ECM29 (Ecm29p) in Candida albicans

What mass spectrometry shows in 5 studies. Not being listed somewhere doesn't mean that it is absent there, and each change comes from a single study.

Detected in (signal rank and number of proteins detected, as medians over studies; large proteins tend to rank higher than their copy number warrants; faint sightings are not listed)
  cultured cells	no. 1800 of 3600 (3 studies, 1400 to 2200)
  bone marrow-derived macrophages (Mus musculus with Candida albicans)	no. 5700 of 9300 (1 study)

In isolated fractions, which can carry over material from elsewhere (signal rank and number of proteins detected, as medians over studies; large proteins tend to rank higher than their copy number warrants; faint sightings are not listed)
  cultured cells, mitochondria	no. 270 of 2000 (1 study)